Title: Doxorubicin versus saline in the hearts of young Sprague-Dawley rats [1-146 of 292]

Doxorubicin is an anthracycline chemotherapy drug that poisons topoisomerase II and generates reactive oxygen species, and its main dose-limiting side effect is cardiomyopathy. Young male and female rats received two 3 mg/kg doses two weeks apart, or saline, by jugular injection. Whole hearts were collected one week after the last dose, before major loss of contractile function, in a model where heart failure develops slowly. Sexes are pooled in each group.

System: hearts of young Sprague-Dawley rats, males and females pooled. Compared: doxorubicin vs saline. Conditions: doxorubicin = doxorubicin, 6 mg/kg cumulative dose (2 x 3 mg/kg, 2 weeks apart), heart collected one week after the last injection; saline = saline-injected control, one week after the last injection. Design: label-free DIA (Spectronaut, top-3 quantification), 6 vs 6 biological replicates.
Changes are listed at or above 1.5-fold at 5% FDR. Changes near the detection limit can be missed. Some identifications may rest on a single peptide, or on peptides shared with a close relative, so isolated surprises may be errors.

Of 4430 proteins compared, 186 were higher and 106 lower in “doxorubicin” than in “saline”.

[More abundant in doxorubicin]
gene_name,protein_name,factor
Cse1l,Exportin-2,39×
Hbb-b1,Globin a1,12×
Pgm2l1,Phosphoglucomutase 2-like 1,9.2×
Ahsp,Alpha-hemoglobin-stabilizing protein,8.7×
Polr2a,DNA-directed RNA polymerase subunit,7.9×
Fasn,Fatty acid synthase,5.8×
Pcca,"Propionyl-CoA carboxylase alpha chain, mitochondrial",4.8×
Igfals,Insulin-like growth factor-binding protein complex acid labile subunit,4.6×
Anpep,Aminopeptidase N,4.6×
Rpl22l2,Ribosomal protein L22-like 2,4.5×
Maged2,Melanoma-associated antigen D1,4.4×
Thrsp,,3.9×
Cpb2,Carboxypeptidase B2,3.3×
Inpp5j,"Phosphatidylinositol 4,5-bisphosphate 5-phosphatase A",3.1×
Prkca,Protein kinase C,2.8×
Tm9sf2,Transmembrane 9 superfamily member 2,2.7×
Pon2,Serum paraoxonase/arylesterase 2,2.6×
Zc2hc1a,Zinc finger C2HC domain-containing protein 1A,2.6×
Alox15,Polyunsaturated fatty acid lipoxygenase ALOX15,2.6×
Col3a1,Collagen alpha-1(III) chain,2.5×
Arfgap3,ADP-ribosylation factor GTPase-activating protein 3,2.4×
Eln,Elastin,2.4×
Serpinh1,,2.4×
Abca14,"ATP-binding cassette, subfamily A (ABC1), member 14",2.4×
Ppp3cc,Serine/threonine-protein phosphatase,2.4×
Kif13b,Kinesin family member 13B,2.3×
Rpl22l1,,2.3×
Abcb9,ABC-type oligopeptide transporter ABCB9,2.3×
Cep76,Centrosomal protein of 76 kDa,2.3×
P4ha1,Prolyl 4-hydroxylase subunit alpha-1,2.3×
Tuba3a,Tubulin alpha-3 chain,2.3×
Colgalt1,,2.3×
Ssr1,Translocon-associated protein subunit alpha,2.2×
Gatm,"Glycine amidinotransferase, mitochondrial",2.2×
Fga,Fibrinogen alpha chain,2.2×
Plod3,Multifunctional procollagen lysine hydroxylase and glycosyltransferase LH3,2.2×
Rbp4,Retinol-binding protein 4,2.2×
Kpna2,Importin subunit alpha,2.2×
Agl,Glycogen debranching enzyme,2.1×
Fndc1,Fibronectin type III domain-containing protein 1,2.1×
Tmem263,RGD1563325 protein,2.1×
Ppt2,,2.1×
C3,Complement C3,2.1×
Fgg,Fibrinogen gamma chain,2.1×
Itsn2,Intersectin 2,2.1×
Crp,C-reactive protein,2.1×
Tfrc,Transferrin receptor protein 1,2.1×
Lgals3bp,Galectin-3-binding protein,2.1×
Fars2,"Phenylalanine--tRNA ligase, mitochondrial",2.1×
Fgb,Fibrinogen beta chain,2.1×
Calu,Calumenin,2.1×
Hspb7,Heat shock protein beta-7,2.1×
Rab3d,GTP-binding protein Rab-3D,2.1×
Rcn3,Reticulocalbin-3,2×
Ttr,Transthyretin,2×
Rpl24,Large ribosomal subunit protein eL24,2×
Efhd1,"EF-hand domain family, member D1",2×
D3Z942,,2×
Map1a,Microtubule-associated protein 1A,2×
Hsph1,Heat shock protein 105 kDa,2×
Itgb1bp2,Integrin beta-1-binding protein 2,1.9×
LOC100361457,,1.9×
Rcn3,,1.9×
Serpina3k,Serine protease inhibitor A3K,1.9×
Mlf1,Myeloid leukemia factor 1,1.9×
Tmem41b,Transmembrane protein 41B,1.9×
Serpina6,Corticosteroid-binding globulin,1.9×
Crnkl1,Crooked neck-like protein 1,1.9×
Mocs2,Molybdopterin synthase catalytic subunit,1.9×

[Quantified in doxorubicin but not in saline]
gene,name,replicates_detected
Gid8,,6/6
Idi1,Isopentenyl-diphosphate Delta-isomerase 1,6/6
LOC100910255,,5/6
Aacs,Acetoacetyl-CoA synthetase,6/6
Tfb2m,"Dimethyladenosine transferase 2, mitochondrial",5/6
Smarca4,SWI/SNF-related matrix-associated actin-dependent regulator of chromatin subfamily A member 4,5/6
Mea1,Male-enhanced antigen 1,6/6
Srpk1,,6/6

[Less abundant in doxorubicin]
gene_name,protein_name,factor
Pdk4,Protein-serine/threonine kinase,7.8×
Mx2,,5.5×
Sult1a1,Sulfotransferase 1A1,4×
Fam114a2,"Family with sequence similarity 114, member A2",3.7×
Ccdc177,Coiled-coil domain containing 177,3.7×
Rab24,"RAB24, member RAS oncogene family",3×
Txnip,Thioredoxin-interacting protein,2.8×
Ighv1-9,,2.7×
Igg-2a,Ig gamma-2A chain C region,2.7×
D4A4L6,,2.7×
Nudt7,Nudix hydrolase 7,2.6×
Smarce1,"SWI/SNF related, matrix associated, actin dependent regulator of chromatin, subfamily e, member 1",2.6×
Tatdn3,TatD DNase domain containing 3,2.5×
Hsd17b11,Estradiol 17-beta-dehydrogenase 11,2.5×
Lta4h,Leukotriene A-4 hydrolase,2.5×
Ftl1,Ferritin light chain 1,2.4×
Rad50,DNA repair protein RAD50,2.4×
LOC691828,,2.4×
M0R816,,2.4×
Ankmy1,Ankyrin repeat and MYND domain containing 1,2.4×
F1LZY6,,2.3×
P33monox,Putative monooxygenase p33MONOX,2.3×
Hmgcs2,"Hydroxymethylglutaryl-CoA synthase, mitochondrial",2.3×
rCG_21066,,2.3×
Gab1,GRB2-associated binding protein 1,2.3×
Tcp11l2,T-complex protein 11-like protein 2,2.3×
ENSRNOG00000066892,Immunoglobulin V-set domain-containing protein,2.2×
Dnajc8,DnaJ homolog subfamily C member 8,2.2×
Ftl1l7,Ferritin,2.1×
Fth1,Ferritin,2.1×
P20767,Ig lambda-2 chain C region,2×
Ces1f,Liver carboxylesterase 1F,2×
Hspa4,Heat shock 70 kDa protein 4,2×
Sesn1,Sestrin 1,2×
Tp53rkb,non-specific serine/threonine protein kinase,1.9×
Nt5c3b,7-methylguanosine phosphate-specific 5'-nucleotidase,1.9×
Igkc,,1.9×
Cat,Catalase,1.9×
Bnip3,BCL2 interacting protein 3,1.9×
Ighm,,1.9×
Tiam1,,1.9×
Crmp1,Dihydropyrimidinase-related protein 1,1.8×
Itga2b,Integrin subunit alpha 2b,1.8×
Tinagl1,,1.8×
Ctnna3,Catenin alpha 3,1.8×
Cab39l,Calcium binding protein 39-like,1.8×
Acox1,Acyl-coenzyme A oxidase,1.8×
Ivns1abp,Influenza virus NS1A binding protein,1.8×
Acad11,Acyl-CoA dehydrogenase family member 11,1.8×
Gpc4,Glypican 4,1.8×
Scp2,Sterol carrier protein 2,1.8×
Tmem35a,Novel acetylcholine receptor chaperone,1.8×
Mfn2,,1.8×
Hp1bp3,Heterochromatin protein 1-binding protein 3,1.8×
Cirbp,Cold-inducible RNA-binding protein,1.7×
Cst3,Cystatin-C,1.7×
Tmlhe,"Trimethyllysine dioxygenase, mitochondrial",1.7×
P01836,"Ig kappa chain C region, A allele",1.7×
Igh-1a,Ig gamma-2B chain C region,1.7×
Cd36,Platelet glycoprotein 4,1.7×
Ptprk,Receptor-type tyrosine-protein phosphatase kappa,1.7×
Ank2,Ankyrin 2,1.7×
A0A0G2K290,,1.7×
Scaf8,SR-related CTD-associated factor 8,1.7×
Acaa1b,,1.7×
Mrpl53,Large ribosomal subunit protein mL53,1.7×
Syt11,Synaptotagmin-11,1.7×
Ehhadh,Peroxisomal bifunctional enzyme,1.7×
Fkbp5,,1.7×

Several extracellular matrix proteins rise with doxorubicin, including collagen III, elastin, SPARC and the collagen chaperone Serpinh1, which points toward early fibrotic remodeling. Some metabolic regulators also move: Pdk4, Txnip and Hmgcs2 fall, while fatty acid synthase and Thrsp rise. Because whole hearts contain blood, some changes likely reflect circulating blood and plasma rather than heart muscle; these include the globins, Ahsp, Igfals, Cpb2 and the lower immunoglobulins.